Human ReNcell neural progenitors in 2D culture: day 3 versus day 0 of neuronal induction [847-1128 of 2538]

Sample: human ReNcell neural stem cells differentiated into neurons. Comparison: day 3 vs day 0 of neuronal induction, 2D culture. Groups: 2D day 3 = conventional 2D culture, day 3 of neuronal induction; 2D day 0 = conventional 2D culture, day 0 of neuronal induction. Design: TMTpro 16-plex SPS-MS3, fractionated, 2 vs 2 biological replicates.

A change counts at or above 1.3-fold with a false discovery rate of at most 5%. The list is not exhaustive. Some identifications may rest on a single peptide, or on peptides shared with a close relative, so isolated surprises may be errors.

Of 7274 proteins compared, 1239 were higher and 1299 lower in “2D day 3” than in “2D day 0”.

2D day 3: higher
gene name	accession	protein name	fold change	replicates agreeing
TMTC2	Q8N394	Protein O-mannosyl-transferase TMTC2	2×	2/2
GPR39	O43194	G-protein coupled receptor 39	2×	2/2
SH3BGRL3	Q9H299	SH3 domain-binding glutamic acid-rich-like protein 3	2×	2/2
GDPD1	Q8N9F7	Lysophospholipase D GDPD1	2×	2/2
ELMOD1	Q8N336	ELMO domain-containing protein 1	2×	2/2
FERRY3	Q9NQ89	Ferry endosomal RAB5 effector complex subunit 3	2×	2/2
TMT1A	Q9H8H3	Thiol S-methyltransferase TMT1A	2×	2/2
PCDH10	Q9P2E7	Protocadherin-10	2×	2/2
MECP2	P51608	Methyl-CpG-binding protein 2	2×	2/2
BBS9	Q3SYG4	Protein PTHB1	2×	2/2
CLU	P10909	Clusterin	2×	2/2
SCARB2	Q14108	Lysosome membrane protein 2	2×	2/2
TMOD2	Q9NZR1	Tropomodulin-2	2×	2/2
CHKB	Q9Y259	Choline/ethanolamine kinase	2×	2/2
C11orf96	Q7Z7L8	Uncharacterized protein C11orf96	2×	2/2
STON2	Q8WXE9	Stonin-2	2×	2/2
FZD7	O75084	Frizzled-7	2×	2/2
AOX1	Q06278	Aldehyde oxidase	2×	2/2
ASAH1	Q13510	Acid ceramidase	2×	2/2
ITSN1	Q15811	Intersectin-1	2×	2/2
ANXA6	P08133	Annexin A6	2×	2/2
GAREM2	Q75VX8	GRB2-associated and regulator of MAPK protein 2	2×	2/2
SAP30L	Q9HAJ7	Histone deacetylase complex subunit SAP30L	2×	2/2
ATP1B2	P14415	Sodium/potassium-transporting ATPase subunit beta-2	2×	2/2
APPL2	Q8NEU8	DCC-interacting protein 13-beta	2×	2/2
DEPTOR	Q8TB45	DEP domain-containing mTOR-interacting protein	2×	2/2
EDNRB	P24530	Endothelin receptor type B	2×	2/2
LHPP	Q9H008	Phospholysine phosphohistidine inorganic pyrophosphate phosphatase	2×	2/2
SORBS1	Q9BX66	Sorbin and SH3 domain-containing protein 1	2×	2/2
SESN3	P58005	Sestrin-3	2×	2/2
METRN	Q9UJH8	Meteorin	2×	2/2
CRBN	Q96SW2	Protein cereblon	2×	2/2
ITFG1	Q8TB96	T-cell immunomodulatory protein	2×	2/2
ADAMTS15	Q8TE58	A disintegrin and metalloproteinase with thrombospondin motifs 15	2×	2/2
EFNB1	P98172	Ephrin-B1	2×	2/2
AP3B2	Q13367	AP-3 complex subunit beta-2	2×	2/2
FN3K	Q9H479	Fructosamine-3-kinase	2×	2/2
CRELD1	Q96HD1	Protein disulfide isomerase CRELD1	2×	2/2
PTK7	Q13308	Inactive tyrosine-protein kinase 7	2×	2/2
RFX2	P48378	DNA-binding protein RFX2	2×	2/2
BBS2	Q9BXC9	BBSome complex member BBS2	2×	2/2
CRLF1	O75462	Cytokine receptor-like factor 1	2×	2/2
GLB1	P16278	Beta-galactosidase	2×	2/2
TANK	Q92844	TRAF family member-associated NF-kappa-B activator	2×	2/2
MAOA	P21397	Amine oxidase [flavin-containing] A	2×	2/2
KRAS	P01116	GTPase KRas	2×	2/2
SORL1	Q92673	Sortilin-related receptor	2×	2/2
EXOC6B	Q9Y2D4	Exocyst complex component 6B	2×	2/2
APBB1	O00213	Amyloid beta precursor protein binding family B member 1	2×	2/2
PLD2	O14939	Phospholipase D2	2×	2/2
SLC44A2	Q8IWA5	Choline transporter-like protein 2	2×	2/2
F3	P13726	Tissue factor	2×	2/2
CTNNB1	P35222	Catenin beta-1	2×	2/2
MIGA1	Q8NAN2	Mitoguardin 1	2×	2/2
GALNS	P34059	N-acetylgalactosamine-6-sulfatase	2×	2/2
POLR3GL	Q9BT43	DNA-directed RNA polymerase III subunit RPC7-like	2×	2/2
HEATR5A	Q86XA9	HEAT repeat-containing protein 5A	2×	2/2
DCAKD	Q8WVC6	Dephospho-CoA kinase domain-containing protein	2×	2/2
ATAT1	Q5SQI0	Alpha-tubulin N-acetyltransferase 1	2×	2/2
NFIX	Q14938	Nuclear factor 1 X-type	2×	2/2
MSRB2	Q9Y3D2	Methionine-R-sulfoxide reductase B2, mitochondrial	2×	2/2
SEC61A2	Q9H9S3	Protein transport protein Sec61 subunit alpha isoform 2	2×	2/2
CTSB	P07858	Cathepsin B	2×	2/2
NOTCH3	Q9UM47	Neurogenic locus notch homolog protein 3	2×	2/2
ARL6IP5	O75915	PRA1 family protein 3	2×	2/2
PABIR1	Q96E09	PPP2R1A-PPP2R2A-interacting phosphatase regulator 1	2×	2/2
SSC5D	A1L4H1	Soluble scavenger receptor cysteine-rich domain-containing protein SSC5D	2×	2/2
MAN1C1	Q9NR34	Mannosyl-oligosaccharide 1,2-alpha-mannosidase IC	2×	2/2
IGSF3	O75054	Immunoglobulin superfamily member 3	2×	2/2
GMIP	Q9P107	GEM-interacting protein	2×	2/2
LRP2	P98164	Low-density lipoprotein receptor-related protein 2	2×	2/2
WIPI1	Q5MNZ9	WD repeat domain phosphoinositide-interacting protein 1	2×	2/2
ADGRG1	Q9Y653	Adhesion G-protein coupled receptor G1	2×	2/2
AHDC1	Q5TGY3	Transcription factor Gibbin	2×	2/2
AGPAT1	Q99943	1-acyl-sn-glycerol-3-phosphate acyltransferase alpha	1.9×	2/2
GNG10	P50151	Guanine nucleotide-binding protein G(I)/G(S)/G(O) subunit gamma-10	1.9×	2/2
GRID1	Q9ULK0	Glutamate receptor ionotropic, delta-1	1.9×	2/2
CES2	O00748	Cocaine esterase	1.9×	2/2
ARHGEF17	Q96PE2	Rho guanine nucleotide exchange factor 17	1.9×	2/2
FBXL20	Q96IG2	F-box/LRR-repeat protein 20	1.9×	2/2
CPEB4	Q17RY0	Cytoplasmic polyadenylation element-binding protein 4	1.9×	2/2
MLC1	Q15049	Membrane protein MLC1	1.9×	2/2
NMNAT3	Q96T66	Nicotinamide/nicotinic acid mononucleotide adenylyltransferase 3	1.9×	2/2
BLVRB	P30043	Flavin reductase (NADPH)	1.9×	2/2
SGSH	P51688	N-sulphoglucosamine sulphohydrolase	1.9×	2/2
ALCAM	Q13740	CD166 antigen	1.9×	2/2
UNKL	Q9H9P5	Putative E3 ubiquitin-protein ligase UNKL	1.9×	2/2
ACTC1	P68032	Actin, alpha cardiac muscle 1	1.9×	2/2
RRAGD	Q9NQL2	Ras-related GTP-binding protein D	1.9×	2/2
ITGAV	P06756	Integrin alpha-V	1.9×	2/2
TMLHE	Q9NVH6	Trimethyllysine dioxygenase, mitochondrial	1.9×	2/2
LAMB2	P55268	Laminin subunit beta-2	1.9×	2/2
SOS2	Q07890	Son of sevenless homolog 2	1.9×	2/2
KSR1	Q8IVT5	Kinase suppressor of Ras 1	1.9×	2/2
AAMDC	Q9H7C9	Mth938 domain-containing protein	1.9×	2/2
PLXDC2	Q6UX71	Plexin domain-containing protein 2	1.9×	2/2
SRC	P12931	Proto-oncogene tyrosine-protein kinase Src	1.9×	2/2
PKIG	Q9Y2B9	cAMP-dependent protein kinase inhibitor gamma	1.9×	2/2
ACBD7	Q8N6N7	Acyl-CoA-binding domain-containing protein 7	1.9×	2/2
TCTN1	Q2MV58	Tectonic-1	1.9×	2/2
CYB5R1	Q9UHQ9	NADH-cytochrome b5 reductase 1	1.9×	2/2
CRACD	Q6ZU35	Capping protein-inhibiting regulator of actin dynamics	1.9×	2/2
CAPN5	O15484	Calpain-5	1.9×	2/2
RAB9A	P51151	Ras-related protein Rab-9A	1.9×	2/2
TRO	Q12816	Trophinin	1.9×	2/2
CROT	Q9UKG9	Peroxisomal carnitine O-octanoyltransferase	1.9×	2/2
EPB41L1	Q9H4G0	Band 4.1-like protein 1	1.9×	2/2
ALDH8A1	Q9H2A2	2-aminomuconic semialdehyde dehydrogenase	1.9×	2/2
BBS5	Q8N3I7	BBSome complex member BBS5	1.9×	2/2
NMNAT1	Q9HAN9	Nicotinamide/nicotinic acid mononucleotide adenylyltransferase 1	1.9×	2/2
ABHD6	Q9BV23	Monoacylglycerol lipase ABHD6	1.9×	2/2
BMP1	P13497	Bone morphogenetic protein 1	1.9×	2/2
ARL8A	Q96BM9	ADP-ribosylation factor-like protein 8A	1.9×	2/2
NAXD	Q8IW45	ATP-dependent (S)-NAD(P)H-hydrate dehydratase	1.9×	2/2
VMAC	Q2NL98	Vimentin-type intermediate filament-associated coiled-coil protein	1.9×	2/2
SYNJ1	O43426	Synaptojanin-1	1.9×	2/2
STIM1	Q13586	Stromal interaction molecule 1	1.9×	2/2
SBF2	Q86WG5	Myotubularin-related protein 13	1.9×	2/2
DTNA	Q9Y4J8	Dystrobrevin alpha	1.9×	2/2
HECTD4	Q9Y4D8	Probable E3 ubiquitin-protein ligase HECTD4	1.9×	2/2
FYTTD1	Q96QD9	UAP56-interacting factor	1.9×	2/2
TPST1	O60507	Protein-tyrosine sulfotransferase 1	1.9×	2/2
MUTYH	Q9UIF7	Adenine DNA glycosylase	1.9×	2/2
CPNE2	Q96FN4	Copine-2	1.9×	2/2
B3GLCT	Q6Y288	Beta-1,3-glucosyltransferase	1.9×	2/2
DPP7	Q9UHL4	Dipeptidyl peptidase 2	1.9×	2/2
UBA7	P41226	Ubiquitin-like modifier-activating enzyme 7	1.9×	2/2
PRKCE	Q02156	Protein kinase C epsilon type	1.9×	2/2
BTD	P43251	Biotinidase	1.9×	2/2
AGRN	O00468	Agrin	1.9×	2/2
PIK3CG	P48736	Phosphatidylinositol 4,5-bisphosphate 3-kinase catalytic subunit gamma isoform	1.9×	2/2
NMRK1	Q9NWW6	Nicotinamide riboside kinase 1	1.9×	2/2
ARL15	Q9NXU5	ADP-ribosylation factor-like protein 15	1.9×	2/2
SYNE1	Q8NF91	Nesprin-1	1.9×	2/2
SUN2	Q9UH99	SUN domain-containing protein 2	1.9×	2/2
JAM2	P57087	Junctional adhesion molecule B	1.8×	2/2
CARMIL1	Q5VZK9	F-actin-uncapping protein LRRC16A	1.8×	2/2
POFUT2	Q9Y2G5	GDP-fucose protein O-fucosyltransferase 2	1.8×	2/2
COL22A1	Q8NFW1	Collagen alpha-1(XXII) chain	1.8×	2/2
FAM169A	Q9Y6X4	Soluble lamin-associated protein of 75 kDa	1.8×	2/2
TMEM134	Q9H6X4	Transmembrane protein 134	1.8×	2/2

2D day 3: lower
symbol	protein id	protein	fold change	replicates agreeing
RRP7A	Q9Y3A4	Ribosomal RNA-processing protein 7 homolog A	1.9×	2/2
TXLNA	P40222	Alpha-taxilin	1.9×	2/2
ABTB2	Q8N961	Ankyrin repeat and BTB/POZ domain-containing protein 2	1.9×	2/2
POLR1E	Q9GZS1	DNA-directed RNA polymerase I subunit RPA49	1.9×	2/2
CHTF18	Q8WVB6	Chromosome transmission fidelity protein 18 homolog	1.9×	2/2
MALT1	Q9UDY8	Mucosa-associated lymphoid tissue lymphoma translocation protein 1	1.9×	2/2
ERICH1	Q86X53	Glutamate-rich protein 1	1.9×	2/2
HOMER2	Q9NSB8	Homer protein homolog 2	1.9×	2/2
DDX51	Q8N8A6	ATP-dependent RNA helicase DDX51	1.9×	2/2
METTL5	Q9NRN9	rRNA N(6)-adenosine-methyltransferase METTL5	1.9×	2/2
DDX18	Q9NVP1	ATP-dependent RNA helicase DDX18	1.9×	2/2
USP36	Q9P275	Ubiquitin carboxyl-terminal hydrolase 36	1.9×	2/2
COBLL1	Q53SF7	Cordon-bleu protein-like 1	1.9×	2/2
SDHAF3	Q9NRP4	Succinate dehydrogenase assembly factor 3, mitochondrial	1.9×	2/2
EED	O75530	Polycomb protein EED	1.9×	2/2
RIOK2	Q9BVS4	Serine/threonine-protein kinase RIO2	1.9×	2/2
OFD1	O75665	Centriole and centriolar satellite protein OFD1	1.9×	2/2
NUFIP2	Q7Z417	FMR1-interacting protein NUFIP2	1.9×	2/2
PABPC1	P11940	Polyadenylate-binding protein 1	1.9×	2/2
CCNDBP1	O95273	Cyclin-D1-binding protein 1	1.9×	2/2
HEATR3	Q7Z4Q2	HEAT repeat-containing protein 3	1.9×	2/2
DPH2	Q9BQC3	2-(3-amino-3-carboxypropyl)histidine synthase subunit 2	1.9×	2/2
WDR36	Q8NI36	WD repeat-containing protein 36	1.9×	2/2
TBRG4	Q969Z0	FAST kinase domain-containing protein 4	1.9×	2/2
PUS7	Q96PZ0	Pseudouridylate synthase 7 homolog	1.9×	2/2
NFATC2IP	Q8NCF5	NFATC2-interacting protein	1.9×	2/2
AAMP	Q13685	Angio-associated migratory cell protein	1.9×	2/2
MYBBP1A	Q9BQG0	Myb-binding protein 1A	1.9×	2/2
EXOSC4	Q9NPD3	Exosome complex component RRP41	1.9×	2/2
PARVB	Q9HBI1	Beta-parvin	1.9×	2/2
NOP2	P46087	28S rRNA (cytosine(4447)-C(5))-methyltransferase	1.9×	2/2
IRF2BP2	Q7Z5L9	Interferon regulatory factor 2-binding protein 2	1.9×	2/2
RRM1	P23921	Ribonucleoside-diphosphate reductase large subunit	1.9×	2/2
TSR1	Q2NL82	Pre-rRNA-processing protein TSR1 homolog	1.9×	2/2
ANAPC7	Q9UJX3	Anaphase-promoting complex subunit 7	1.9×	2/2
NACA	Q13765	Nascent polypeptide-associated complex subunit alpha	1.9×	2/2
G3BP2	Q9UN86	Ras GTPase-activating protein-binding protein 2	1.9×	2/2
RFC3	P40938	Replication factor C subunit 3	1.9×	2/2
ARHGEF2	Q92974	Rho guanine nucleotide exchange factor 2	1.9×	2/2
SRFBP1	Q8NEF9	Serum response factor-binding protein 1	1.8×	2/2
C12orf57	Q99622	Protein C10	1.8×	2/2
PODXL	O00592	Podocalyxin	1.8×	2/2
CD109	Q6YHK3	CD109 antigen	1.8×	2/2
TGS1	Q96RS0	Trimethylguanosine synthase	1.8×	2/2
PRMT3	O60678	Protein arginine N-methyltransferase 3	1.8×	2/2
ERI1	Q8IV48	3'-5' exoribonuclease 1	1.8×	2/2
GTPBP4	Q9BZE4	GTP-binding protein 4	1.8×	2/2
COA7	Q96BR5	Cytochrome c oxidase assembly factor 7	1.8×	2/2
L3MBTL3	Q96JM7	Lethal(3)malignant brain tumor-like protein 3	1.8×	2/2
IMP3	Q9NV31	U3 small nucleolar ribonucleoprotein protein IMP3	1.8×	2/2
CSRP2	Q16527	Cysteine and glycine-rich protein 2	1.8×	2/2
PNO1	Q9NRX1	RNA-binding protein PNO1	1.8×	2/2
DHX34	Q14147	Probable ATP-dependent RNA helicase DHX34	1.8×	2/2
TNC	P24821	Tenascin	1.8×	2/2
TARBP2	Q15633	RISC-loading complex subunit TARBP2	1.8×	2/2
BRAT1	Q6PJG6	Integrator complex assembly factor BRAT1	1.8×	2/2
CENPN	Q96H22	Centromere protein N	1.8×	2/2
HPRT1	P00492	Hypoxanthine-guanine phosphoribosyltransferase	1.8×	2/2
EXOSC2	Q13868	Exosome complex component RRP4	1.8×	2/2
THUMPD2	Q9BTF0	U6 snRNA (guanine-N(2))-methyltransferase THUMPD2	1.8×	2/2
MSH2	P43246	DNA mismatch repair protein Msh2	1.8×	2/2
NOSIP	Q9Y314	Nitric oxide synthase-interacting protein	1.8×	2/2
UBE2E1	P51965	Ubiquitin-conjugating enzyme E2 E1	1.8×	2/2
TEX30	Q5JUR7	Testis-expressed protein 30	1.8×	2/2
MAT2A	P31153	S-adenosylmethionine synthase isoform type-2	1.8×	2/2
L3MBTL2	Q969R5	Lethal(3)malignant brain tumor-like protein 2	1.8×	2/2
RPL7L1	Q6DKI1	Ribosomal protein uL30-like	1.8×	2/2
ELAC2	Q9BQ52	Zinc phosphodiesterase ELAC protein 2	1.8×	2/2
RBM19	Q9Y4C8	Probable RNA-binding protein 19	1.8×	2/2
ALG5	Q9Y673	Dolichyl-phosphate beta-glucosyltransferase	1.8×	2/2
TCF4	P15884	Transcription factor 4	1.8×	2/2
CAPRIN1	Q14444	Caprin-1	1.8×	2/2
PDRG1	Q9NUG6	p53 and DNA damage-regulated protein 1	1.8×	2/2
GEMIN5	Q8TEQ6	Gem-associated protein 5	1.8×	2/2
NASP	P49321	Nuclear autoantigenic sperm protein	1.8×	2/2
TIMM23	O14925	Mitochondrial import inner membrane translocase subunit Tim23	1.8×	2/2
SCD	O00767	Stearoyl-CoA desaturase	1.8×	2/2
SYNJ2	O15056	Synaptojanin-2	1.8×	2/2
POLR3C	Q9BUI4	DNA-directed RNA polymerase III subunit RPC3	1.8×	2/2
GMPS	P49915	GMP synthase [glutamine-hydrolyzing]	1.8×	2/2
IFRD2	Q12894	Interferon-related developmental regulator 2	1.8×	2/2
RAPGEF6	Q8TEU7	Rap guanine nucleotide exchange factor 6	1.8×	2/2
RANGRF	Q9HD47	Ran guanine nucleotide release factor	1.8×	2/2
NSUN6	Q8TEA1	tRNA (cytosine(72)-C(5))-methyltransferase NSUN6	1.8×	2/2
TARBP1	Q13395	tRNA (guanosine(18)-2'-O)-methyltransferase TARBP1	1.8×	2/2
EXOSC7	Q15024	Exosome complex component RRP42	1.8×	2/2
EXOSC8	Q96B26	Exosome complex component RRP43	1.8×	2/2
YBX1	P67809	Y-box-binding protein 1	1.8×	2/2
WDR75	Q8IWA0	WD repeat-containing protein 75	1.8×	2/2
CCNT1	O60563	Cyclin-T1	1.8×	2/2
NOL7	Q9UMY1	U3 small nucleolar RNA-associated protein NOL7	1.8×	2/2
SLC4A1AP	Q9BWU0	Kanadaptin	1.8×	2/2
DDX24	Q9GZR7	ATP-dependent RNA helicase DDX24	1.8×	2/2
ALDH3A1	P30838	Aldehyde dehydrogenase, dimeric NADP-preferring	1.8×	2/2
POLR2E	P19388	DNA-directed RNA polymerases I, II, and III subunit RPABC1	1.8×	2/2
CBX2	Q14781	Chromobox protein homolog 2	1.8×	2/2
NUS1	Q96E22	Dehydrodolichyl diphosphate synthase complex subunit NUS1	1.8×	2/2
PANK3	Q9H999	Pantothenate kinase 3	1.8×	2/2
UTP15	Q8TED0	U3 small nucleolar RNA-associated protein 15 homolog	1.8×	2/2
REC8	O95072	Meiotic recombination protein REC8 homolog	1.8×	2/2
NT5DC1	Q5TFE4	5'-nucleotidase domain-containing protein 1	1.8×	2/2
FRMPD1	Q5SYB0	FERM and PDZ domain-containing protein 1	1.8×	2/2
GTF2E1	P29083	General transcription factor IIE subunit 1	1.8×	2/2
HUS1	O60921	Checkpoint protein HUS1	1.8×	2/2
QTRT2	Q9H974	Queuine tRNA-ribosyltransferase accessory subunit 2	1.8×	2/2
GNL3	Q9BVP2	Guanine nucleotide-binding protein-like 3	1.8×	2/2
PABPC4	Q13310	Polyadenylate-binding protein 4	1.8×	2/2
RPGRIP1L	Q68CZ1	Protein fantom	1.8×	2/2
EPHA2	P29317	Ephrin type-A receptor 2	1.8×	2/2
TGFB1	P01137	Transforming growth factor beta-1 proprotein	1.8×	2/2
F2R	P25116	Proteinase-activated receptor 1	1.8×	2/2
B4GALT1	P15291	Beta-1,4-galactosyltransferase 1	1.8×	2/2
DUS1L	Q6P1R4	tRNA-dihydrouridine(16/17) synthase [NAD(P)(+)]-like	1.8×	2/2
DCTPP1	Q9H773	dCTP pyrophosphatase 1	1.8×	2/2
PSTPIP2	Q9H939	Proline-serine-threonine phosphatase-interacting protein 2	1.8×	2/2
EIF4A1	P60842	Eukaryotic initiation factor 4A-I	1.8×	2/2
INO80E	Q8NBZ0	INO80 complex subunit E	1.8×	2/2
ECD	O95905	Protein ecdysoneless homolog	1.8×	2/2
DCAF1	Q9Y4B6	DDB1- and CUL4-associated factor 1	1.8×	2/2
GALNT7	Q86SF2	N-acetylgalactosaminyltransferase 7	1.8×	2/2
BCAT1	P54687	Branched-chain-amino-acid aminotransferase, cytosolic	1.8×	2/2
GLRX3	O76003	Glutaredoxin-3	1.8×	2/2
HSPA1L	P34931	Heat shock 70 kDa protein 1-like	1.8×	2/2
HEATR1	Q9H583	HEAT repeat-containing protein 1	1.8×	2/2
PIAS4	Q8N2W9	E3 SUMO-protein ligase PIAS4	1.8×	2/2
ZNF598	Q86UK7	E3 ubiquitin-protein ligase ZNF598	1.8×	2/2
HAT1	O14929	Histone acetyltransferase type B catalytic subunit	1.8×	2/2
P3H3	Q8IVL6	Prolyl 3-hydroxylase 3	1.8×	2/2
ZBTB11	O95625	Zinc finger and BTB domain-containing protein 11	1.8×	2/2
RRM2B	Q7LG56	Ribonucleoside-diphosphate reductase subunit M2 B	1.8×	2/2
TRMT112	Q9UI30	Multifunctional methyltransferase subunit TRM112-like protein	1.8×	2/2
C11orf98	E9PRG8	Uncharacterized protein C11orf98	1.7×	2/2
FKBP4	Q02790	Peptidyl-prolyl cis-trans isomerase FKBP4	1.7×	2/2
NOL6	Q9H6R4	Nucleolar protein 6	1.7×	2/2
TSEN34	Q9BSV6	tRNA-splicing endonuclease subunit Sen34	1.7×	2/2
DDX55	Q8NHQ9	ATP-dependent RNA helicase DDX55	1.7×	2/2
PXDN	Q92626	Peroxidasin homolog	1.7×	2/2
PWP2	Q15269	Periodic tryptophan protein 2 homolog	1.7×	2/2
EXOSC6	Q5RKV6	Exosome complex component MTR3	1.7×	2/2
TXNL4B	Q9NX01	Thioredoxin-like protein 4B	1.7×	2/2
TBL3	Q12788	Transducin beta-like protein 3	1.7×	2/2